**mymT Metallothionein in Mycobacterium tuberculosis**

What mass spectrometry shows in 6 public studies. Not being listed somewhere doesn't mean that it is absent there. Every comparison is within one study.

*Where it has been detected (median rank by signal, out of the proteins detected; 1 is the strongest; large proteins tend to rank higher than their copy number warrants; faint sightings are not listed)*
* cultured cells [rank 210 of 2000 (4 studies, 14 to 650)]

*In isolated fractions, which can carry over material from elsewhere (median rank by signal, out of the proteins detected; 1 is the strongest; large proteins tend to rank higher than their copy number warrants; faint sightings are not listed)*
* cultured cells, culture medium [rank 71 of 780 (1 study)]

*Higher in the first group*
* culture filtrate of Mycobacterium tuberculosis clinical isolate S169 cultures; acid stress pH 4.5 vs pH 6.5: 7× (n=3)

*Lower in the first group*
* Mycobacterium tuberculosis H37Ra cells grown in 7H9 medium with OADC; corramycin (0.125x MIC, 5 d) vs DMSO: 2.5× (n=4)
* culture supernatant of Mycobacterium tuberculosis; streptomycin and telaprevir vs streptomycin alone: 1.8× (n=3)